Saccharomyces cerevisiae Protein phosphatase 2C homolog 7, mitochondrial (PTC7)

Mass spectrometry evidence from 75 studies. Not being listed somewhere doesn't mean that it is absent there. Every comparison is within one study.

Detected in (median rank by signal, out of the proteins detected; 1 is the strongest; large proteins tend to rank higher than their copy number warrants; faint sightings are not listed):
• cultured cells	#1500 of 3400 (62 studies, middle half 1200 to 1700)
• meiotic cells	#1500 of 2600 (1 study)
• colonies	#1500 of 2500 (1 study)

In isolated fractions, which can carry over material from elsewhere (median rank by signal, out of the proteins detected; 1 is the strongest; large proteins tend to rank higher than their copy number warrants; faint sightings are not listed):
• cultured cells, ER membranes, Elo3 immunoisolation	#270 of 2100 (1 study)
• cultured cells, ER membranes, Rtn1 immunoisolation	#310 of 1600 (1 study)
• cultured cells, mitochondria	#480 of 2700 (4 studies, 210 to 660)
• cultured cells, vacuolar membrane	#540 of 2600 (1 study)
• cultured cells, vacuoles	#610 of 2100 (1 study)
• cultured cells, 3,000 g pellet	#860 of 3900 (1 study)
• cultured cells, 1,000 g pellet	#1100 of 3900 (1 study)

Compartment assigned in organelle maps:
• mitochondrion	yeast cells

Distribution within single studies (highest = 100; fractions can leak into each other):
• fractions of cultured cells: ER membranes, Rtn1 immunoisolation 100, carbonate-washed membranes 19, crude membranes 11, whole 10
• fractions of cultured cells: 3,000 g pellet 100, 1,000 g pellet 78, 6,000 g pellet 43, 12,000 g pellet 9, down to 24,000 g pellet 1

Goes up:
• Saccharomyces cerevisiae cells | ethanol vs glucose as carbon source, wild type | 1.7-fold (n=4)

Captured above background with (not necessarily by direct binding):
• streptavidin pull-downs of desthiobiotin-labeled proteins from Saccharomyces cerevisiae cells | DestniID-Odc1 proximity labeling vs empty-vector control | 4.3-fold (n=3)
• pull-downs with peptide-coupled SulfoLink beads from cytosolic fractions of Saccharomyces cerevisiae grown on glycerol medium | Tom6 Pfa trap-peptide pull-down vs cysteine-blocked control beads | quantified only in Tom6 Pfa peptide (n=3)
• streptavidin pull-downs of biotinylated proteins from isolated mitochondria of Saccharomyces cerevisiae | intermembrane space APEX vs no APEX, wild type | 4.2-fold (n=4)

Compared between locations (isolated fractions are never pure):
• Saccharomyces cerevisiae cells expressing Elo3 bait grown in SCD complete medium | Elo3-isolated ER membranes vs whole cell lysate | 7-fold higher (n=3)
• Saccharomyces cerevisiae cells expressing Rtn1 bait grown in SCD complete medium | Rtn1-isolated ER membranes vs whole cell lysate | 6.2-fold higher (n=3)

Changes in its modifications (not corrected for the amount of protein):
• S306 phosphorylation (P38797): Saccharomyces cerevisiae cells grown in SD medium | 8 days of starvation vs exponential growth, both untreated | 11-fold lower (n=3)